Bos taurus GMPR2 – GMP reductase 2

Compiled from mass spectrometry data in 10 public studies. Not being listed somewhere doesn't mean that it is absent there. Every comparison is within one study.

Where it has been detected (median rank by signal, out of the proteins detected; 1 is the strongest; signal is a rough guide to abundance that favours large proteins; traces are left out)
• liver; rank 230 of 720 (1 study)
• vitreous humor; rank 500 of 1200 (1 study)
• rumen epithelium; rank 860 of 3000 (1 study)
• arcuate nucleus; rank 1000 of 4300 (1 study)
• kidney; rank 1200 of 5200 (1 study)
• anterior pituitary; rank 1100 of 3800 (1 study)
• submandibular gland; rank 1300 of 3100 (1 study)
• granulosa cells; rank 1800 of 4100 (1 study)
• testis; rank 2400 of 4400 (1 study)

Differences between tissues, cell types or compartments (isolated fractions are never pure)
• insoluble fraction of lens cortex fiber cells from bovine lenses | outer cortex region 2 vs inner cortex | 2.1x lower (n=4)